**protein TFG isoform X4 (XP_020926223.1), Sus scrofa**

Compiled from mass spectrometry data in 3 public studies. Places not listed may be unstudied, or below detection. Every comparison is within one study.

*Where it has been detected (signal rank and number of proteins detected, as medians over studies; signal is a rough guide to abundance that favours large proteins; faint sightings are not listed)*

- muscle satellite cells: no. 430 of 2700 (1 study)
- skeletal muscle (upper arm): no. 860 of 1600 (1 study)
- skeletal muscle: no. 960 of 1800 (2 studies, 930 to 990)
- skeletal muscle (thigh): no. 980 of 1700 (1 study)
- heart: no. 1000 of 1700 (1 study)